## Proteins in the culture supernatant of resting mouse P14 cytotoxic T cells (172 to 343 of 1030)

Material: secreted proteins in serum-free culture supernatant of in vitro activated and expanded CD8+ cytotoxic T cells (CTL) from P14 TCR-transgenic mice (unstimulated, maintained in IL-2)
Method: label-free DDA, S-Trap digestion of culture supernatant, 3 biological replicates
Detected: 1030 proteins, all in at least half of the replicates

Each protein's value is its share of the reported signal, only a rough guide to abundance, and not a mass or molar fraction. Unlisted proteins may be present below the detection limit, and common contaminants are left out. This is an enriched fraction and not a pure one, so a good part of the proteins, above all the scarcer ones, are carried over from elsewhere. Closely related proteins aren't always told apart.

T-complex protein 1 subunit epsilon (Cct5)  950 ppm, annotated in: cytoplasm and cytoskeleton
Peptidyl-prolyl cis-trans isomerase FKBP1A (Fkbp1a)  940 ppm, annotated in: cytoplasm and cytosol
T-complex protein 1 subunit eta (Cct7)  930 ppm, annotated in: cytoplasm
Serine/arginine-rich splicing factor 2 (Srsf2)  930 ppm, annotated in: nucleus and nucleoplasm
Small ribosomal subunit protein eS8 (Rps8)  930 ppm, annotated in: cytoplasm and membrane
Large ribosomal subunit protein eL31 (Rpl31)  920 ppm, annotated in: cytoplasm
Elongation factor 1-beta (Eef1b)  910 ppm
Proteasome subunit beta type-7 (Psmb7)  910 ppm, annotated in: cytoplasm and nucleus
Large ribosomal subunit protein eL42 (Rpl36a)  900 ppm, annotated in: cytoplasm
Peroxiredoxin-2 (Prdx2)  890 ppm, annotated in: cytoplasm
Cytosolic non-specific dipeptidase (Cndp2)  890 ppm, annotated in: cytoplasm
Nucleolar and coiled-body phosphoprotein 1 (Nolc1)  870 ppm, annotated in: nucleus and nucleolus
Proliferation marker protein Ki-67 (Mki67)  870 ppm, annotated in: chromosome and nucleus
Large ribosomal subunit protein eL33 (Rpl35a)  860 ppm, annotated in: cytoplasm
Protein CTLA-2-alpha (Ctla2a)  830 ppm, annotated in: secreted
Proteasome subunit alpha type-3 (Psma3)  820 ppm, annotated in: cytoplasm and nucleus
60 kDa heat shock protein, mitochondrial (Hspd1)  820 ppm, annotated in: mitochondrion
Small ribosomal subunit protein eS21 (Rps21)  820 ppm, annotated in: cytoplasm and cytosol
Peptidyl-prolyl cis-trans isomerase FKBP4 (Fkbp4)  820 ppm, annotated in: cytoplasm and cytosol
Hypoxanthine-guanine phosphoribosyltransferase (Hprt1)  810 ppm, annotated in: cytoplasm
Elongation factor 1-delta (Eef1d)  810 ppm, annotated in: nucleus
Nuclear migration protein nudC (Nudc)  810 ppm, annotated in: cytoplasm and cytoskeleton
Nucleolar RNA helicase 2 (Ddx21)  810 ppm, annotated in: nucleus and nucleolus
Actin-related protein 2/3 complex subunit 1B (Arpc1b)  810 ppm, annotated in: cytoplasm and cytoskeleton
Small ribosomal subunit protein uS11 (Rps14)  790 ppm, annotated in: cytoplasm and nucleus
Proteasome subunit alpha type-6 (Psma6)  790 ppm, annotated in: cytoplasm and nucleus
Annexin A2 (Anxa2)  790 ppm, annotated in: secreted and extracellular space
F-actin-capping protein subunit beta (Capzb)  770 ppm, annotated in: cytoplasm and cytoskeleton
High mobility group protein B1 (Hmgb1)  760 ppm, annotated in: nucleus and cytoplasm
Large ribosomal subunit protein eL30 (Rpl30)  750 ppm, annotated in: cytoplasm
Cysteine-rich protein 1 (Crip1)  750 ppm
Bifunctional glutamate/proline--tRNA ligase (Eprs1)  750 ppm, annotated in: cytoplasm and cytosol
GTPase IMAP family member 4 (Gimap4)  750 ppm, annotated in: cytoplasm and cytosol
Large ribosomal subunit protein eL43 (Rpl37a)  740 ppm, annotated in: cytoplasm
Proteasome subunit beta type-6 (Psmb6)  730 ppm, annotated in: cytoplasm and nucleus
Small ribosomal subunit protein eS27 (Rps27)  710 ppm, annotated in: cytoplasm and nucleus
14-3-3 protein theta (Ywhaq)  710 ppm, annotated in: cytoplasm
Large ribosomal subunit protein eL32 (Rpl32)  690 ppm, annotated in: cytoplasm
RNA binding motif protein, X-linked-like-1 (Rbmxl1)  680 ppm, annotated in: nucleus
Proteasome activator complex subunit 2 (Psme2)  680 ppm
Treacle protein (Tcof1)  670 ppm, annotated in: nucleus and nucleolus
Small ribosomal subunit protein eS26 (Rps26)  660 ppm, annotated in: cytoplasm and cytosol
Endoplasmic reticulum chaperone BiP (Hspa5)  650 ppm, annotated in: endoplasmic reticulum and melanosome
Aldo-keto reductase family 1 member B1 (Akr1b1)  650 ppm, annotated in: cytoplasm
Tubulin-specific chaperone A (Tbca)  650 ppm, annotated in: cytoplasm and cytoskeleton
Leukotriene A-4 hydrolase (Lta4h)  640 ppm, annotated in: cytoplasm
Programmed cell death protein 5 (Pdcd5)  630 ppm
Eukaryotic translation initiation factor 3 subunit A (Eif3a)  620 ppm, annotated in: cytoplasm and cytoskeleton
Dipeptidyl peptidase 3 (Dpp3)  620 ppm, annotated in: cytoplasm and cytosol
Heterogeneous nuclear ribonucleoprotein L (Hnrnpl)  620 ppm, annotated in: nucleus and nucleoplasm
Histone H1.1 (H1-1)  610 ppm, annotated in: nucleus and chromosome
Protein S100-A11 (S100a11)  610 ppm, annotated in: cytoplasm and nucleus
Splicing factor, proline- and glutamine-rich (Sfpq)  610 ppm, annotated in: nucleus and cytoplasm
Growth factor receptor-bound protein 2 (Grb2)  590 ppm, annotated in: nucleus and cytoplasm
Small nuclear ribonucleoprotein Sm D2 (Snrpd2)  590 ppm, annotated in: cytoplasm and cytosol
T-complex protein 1 subunit alpha (Tcp1)  580 ppm, annotated in: cytoplasm and cytosol
Cell division control protein 42 homolog (Cdc42)  580 ppm, annotated in: cell membrane and midbody
Myosin light polypeptide 6 (Myl6)  580 ppm
Non-histone chromosomal protein HMG-17 (Hmgn2)  580 ppm, annotated in: nucleus and cytoplasm
EF-hand domain-containing protein D2 (Efhd2)  580 ppm, annotated in: membrane raft
Aconitate hydratase, mitochondrial (Aco2)  570 ppm, annotated in: mitochondrion
DNA damage-binding protein 1 (Ddb1)  570 ppm, annotated in: cytoplasm and nucleus
Heterogeneous nuclear ribonucleoprotein A/B (Hnrnpab)  570 ppm, annotated in: nucleus and cytoplasm
Histone H1.4 (H1-4)  560 ppm, annotated in: nucleus and chromosome
Nucleobindin-1 (Nucb1)  550 ppm, annotated in: Golgi and cytoplasm
Peptidyl-prolyl cis-trans isomerase FKBP3 (Fkbp3)  550 ppm, annotated in: nucleus
Plectin (Plec)  550 ppm, annotated in: cytoplasm and cytoskeleton
Serine hydroxymethyltransferase, mitochondrial (Shmt2)  540 ppm, annotated in: mitochondrion and cytoplasm
Interleukin-2 receptor subunit alpha (Il2ra)  540 ppm, seen in 2 of 3, annotated in: membrane
Small ribosomal subunit protein uS4 (Rps9)  540 ppm, annotated in: cytoplasm and nucleus
Proteasome activator complex subunit 1 (Psme1)  530 ppm
Lysine--tRNA ligase (Kars1)  530 ppm, annotated in: cytoplasm and cytosol
6-phosphogluconate dehydrogenase, decarboxylating (Pgd)  530 ppm, annotated in: cytoplasm
Dihydropyrimidinase-related protein 2 (Dpysl2)  530 ppm, annotated in: cytoplasm and cytosol
Inosine-5'-monophosphate dehydrogenase 2 (Impdh2)  520 ppm, annotated in: cytoplasm and nucleus
Chromobox protein homolog 3 (Cbx3)  520 ppm, annotated in: nucleus
Serine/arginine-rich splicing factor 6 (Srsf6)  510 ppm, annotated in: nucleus
Proteasome subunit alpha type-5 (Psma5)  500 ppm, annotated in: cytoplasm and nucleus
Bifunctional purine biosynthesis protein ATIC (Atic)  500 ppm, annotated in: cytoplasm and cytosol
Importin-5 (Ipo5)  500 ppm, annotated in: cytoplasm and nucleus
Large ribosomal subunit protein uL13 (Rpl13a)  500 ppm, annotated in: cytoplasm
Leucine-rich repeat flightless-interacting protein 1 (Lrrfip1)  500 ppm, annotated in: nucleus and cytoplasm
Small ribosomal subunit protein uS9 (Rps16)  500 ppm, annotated in: cytoplasm and nucleus
Large ribosomal subunit protein eL21 (Rpl21)  500 ppm, annotated in: cytoplasm and cytosol
Nuclear autoantigenic sperm protein (Nasp)  490 ppm, annotated in: cytoplasm and nucleus
Caspase-3 (Casp3)  490 ppm, annotated in: cytoplasm
DNA replication licensing factor MCM6 (Mcm6)  490 ppm, annotated in: nucleus and chromosome
Large ribosomal subunit protein uL22 (Rpl17)  480 ppm, annotated in: cytoplasm
Actin-related protein 2/3 complex subunit 3 (Arpc3)  480 ppm, annotated in: cytoplasm and cytoskeleton
Phosphoserine aminotransferase (Psat1)  480 ppm
Prostaglandin E synthase 3 (Ptges3)  470 ppm, annotated in: cytoplasm
Histone-binding protein RBBP7 (Rbbp7)  470 ppm, annotated in: nucleus
Acidic leucine-rich nuclear phosphoprotein 32 family member B (Anp32b)  470 ppm, annotated in: nucleus
Proteasome subunit beta type-10 (Psmb10)  460 ppm, annotated in: cytoplasm and nucleus
Calreticulin (Calr)  450 ppm, annotated in: endoplasmic reticulum and cytoplasm
ATP-citrate synthase (Acly)  440 ppm, annotated in: cytoplasm and cytosol
Septin-7 (Septin7)  440 ppm, annotated in: cytoplasm and chromosome
Heat shock protein 105 kDa (Hsph1)  440 ppm, annotated in: cytoplasm and nucleus
Splicing factor 3B subunit 1 (Sf3b1)  440 ppm, annotated in: nucleus
Microtubule-associated protein 4 (Map4)  430 ppm, annotated in: cytoplasm and cytoskeleton
DnaJ homolog subfamily C member 8 (Dnajc8)  430 ppm, annotated in: nucleus
Semaphorin-4D (Sema4d)  430 ppm, annotated in: cell membrane
Peptidyl-prolyl cis-trans isomerase D (Ppid)  430 ppm, annotated in: cytoplasm and nucleus
Septin-9 (Septin9)  420 ppm, annotated in: cytoplasm and cytoskeleton
Calponin-2 (Cnn2)  420 ppm
SUMO-activating enzyme subunit 1 (Sae1)  420 ppm, annotated in: nucleus
Proteasome subunit beta type-9 (Psmb9)  420 ppm, annotated in: cytoplasm and nucleus
Small ribosomal subunit protein eS24 (Rps24)  420 ppm, annotated in: cytoplasm and nucleus
Large ribosomal subunit protein P2 (Rplp2)  420 ppm
PEST proteolytic signal-containing nuclear protein (Pcnp)  420 ppm, annotated in: nucleus
Hepatoma-derived growth factor (Hdgf)  410 ppm, annotated in: nucleus and cytoplasm
Parathymosin (Ptms)  410 ppm
Radixin (Rdx)  410 ppm, annotated in: cell membrane and cytoplasm
Macrophage-capping protein (Capg)  410 ppm, annotated in: nucleus and cytoplasm
Glutathione S-transferase P 1 (Gstp1/Gstp2)  400 ppm, annotated in: cytoplasm and mitochondrion
Protein SGT1 homolog (Sugt1)  400 ppm, annotated in: cytoplasm and nucleus
Phosphoglucomutase-1 (Pgm1)  390 ppm, annotated in: cytoplasm
eIF5-mimic protein 2 (Bzw1)  390 ppm
Programmed cell death 6-interacting protein (Pdcd6ip)  390 ppm, annotated in: cytoplasm and cytosol
Serine/threonine-protein phosphatase PP1-alpha catalytic subunit (Ppp1ca)  390 ppm, annotated in: cytoplasm and nucleus
FACT complex subunit SPT16 (Supt16h)  390 ppm, annotated in: nucleus and chromosome
Threonine--tRNA ligase 1, cytoplasmic (Tars1)  380 ppm, annotated in: cytoplasm
Aspartate aminotransferase, mitochondrial (Got2)  380 ppm, annotated in: mitochondrion and cell membrane
Eukaryotic translation initiation factor 4H (Eif4h)  380 ppm, annotated in: cytoplasm and perinuclear region
Trehalase (Treh)  370 ppm, seen in 2 of 3, annotated in: cell membrane
Small ribosomal subunit protein uS15 (Rps13)  370 ppm, annotated in: cytoplasm and nucleus
Protein phosphatase 1G (Ppm1g)  370 ppm, annotated in: nucleus and membrane
UV excision repair protein RAD23 homolog B (Rad23b)  370 ppm, annotated in: nucleus and cytoplasm
Copper transport protein ATOX1 (Atox1)  370 ppm
Large ribosomal subunit protein eL22 (Rpl22)  360 ppm, annotated in: cytoplasm
Serine-threonine kinase receptor-associated protein (Strap)  360 ppm, annotated in: cytoplasm and nucleus
Thioredoxin-like protein 1 (Txnl1)  360 ppm, annotated in: cytoplasm and nucleus
Glutaredoxin-1 (Glrx)  360 ppm, annotated in: cytoplasm
Alanine--tRNA ligase, cytoplasmic (Aars1)  360 ppm, annotated in: cytoplasm and nucleus
Calcyclin-binding protein (Cacybp)  350 ppm, annotated in: nucleus and cytoplasm
Serine/threonine-protein phosphatase 2A 65 kDa regulatory subunit A alpha isoform (Ppp2r1a)  350 ppm, annotated in: cytoplasm and nucleus
Caprin-1 (Caprin1)  350 ppm, annotated in: cytoplasm and cytoplasmic ribonucleoprotein granule
Trifunctional purine biosynthetic protein adenosine-3 (Gart)  340 ppm
Sorcin (Sri)  340 ppm, annotated in: cytoplasm and sarcoplasmic reticulum membrane
Small ribosomal subunit protein eS7 (Rps7)  340 ppm, annotated in: cytoplasm and cytoskeleton
Transformer-2 protein homolog beta (Tra2b)  340 ppm, annotated in: nucleus
Actin-related protein 2 (Actr2)  340 ppm, annotated in: cytoplasm and cytoskeleton
Serine/arginine-rich splicing factor 3 (Srsf3)  340 ppm, annotated in: nucleus and cytoplasm
Hexokinase-1 (Hk1)  340 ppm, annotated in: mitochondrion and cytoplasm
Ribosome-binding protein 1 (Rrbp1)  340 ppm, annotated in: endoplasmic reticulum
Ubiquitin-conjugating enzyme E2 L3 (Ube2l3)  340 ppm, annotated in: nucleus and cytoplasm
Proteasome subunit beta type-8 (Psmb8)  340 ppm, annotated in: cytoplasm and nucleus
T-complex protein 1 subunit zeta (Cct6a)  330 ppm, annotated in: cytoplasm
Sorting nexin-3 (Snx3)  330 ppm, annotated in: early endosome and cytoplasmic vesicle
Eukaryotic translation initiation factor 3 subunit B (Eif3b)  330 ppm, annotated in: cytoplasm and stress granule
Tyrosine-protein phosphatase non-receptor type 6 (Ptpn6)  330 ppm, annotated in: cytoplasm and nucleus
ATP-dependent 6-phosphofructokinase, platelet type (Pfkp)  330 ppm, annotated in: cytoplasm
26S proteasome non-ATPase regulatory subunit 1 (Psmd1)  330 ppm
Apoptotic chromatin condensation inducer in the nucleus (Acin1)  320 ppm, annotated in: nucleus and nucleoplasm
Purine nucleoside phosphorylase (Pnp)  320 ppm, annotated in: cytoplasm
Coatomer subunit delta (Arcn1)  320 ppm, annotated in: cytoplasm and Golgi
Ubiquitin-conjugating enzyme E2 N (Ube2n)  320 ppm, annotated in: nucleus and cytoplasm
Proteasome subunit alpha type-7 (Psma7)  320 ppm, annotated in: cytoplasm and nucleus
Transcription intermediary factor 1-beta (Trim28)  320 ppm, annotated in: nucleus
Acyl-CoA-binding protein (Dbi)  320 ppm, annotated in: endoplasmic reticulum and Golgi
Aminoacyl tRNA synthase complex-interacting multifunctional protein 1 (Aimp1)  320 ppm, annotated in: nucleus and cytoplasm
Ras GTPase-activating protein-binding protein 1 (G3bp1)  310 ppm, annotated in: cytoplasm and cytosol
Adenosine 5'-monophosphoramidase HINT1 (Hint1)  310 ppm, annotated in: cytoplasm and nucleus
Farnesyl pyrophosphate synthase (Fdps)  310 ppm, annotated in: cytoplasm
Density-regulated protein (Denr)  310 ppm, annotated in: cytoplasm
Ubiquitin-conjugating enzyme E2 variant 1 (Ube2v1)  310 ppm, annotated in: nucleus
D-3-phosphoglycerate dehydrogenase (Phgdh)  310 ppm
Nuclear mitotic apparatus protein 1 (Numa1)  310 ppm, annotated in: nucleus and nucleoplasm
Lamina-associated polypeptide 2, isoforms beta/delta/epsilon/gamma (Tmpo)  300 ppm, annotated in: nucleus and chromosome
UMP-CMP kinase (Cmpk1)  300 ppm, annotated in: nucleus and cytoplasm
DNA replication licensing factor MCM4 (Mcm4)  300 ppm, annotated in: nucleus and chromosome
Proteasome subunit alpha type-4 (Psma4)  300 ppm, annotated in: cytoplasm and nucleus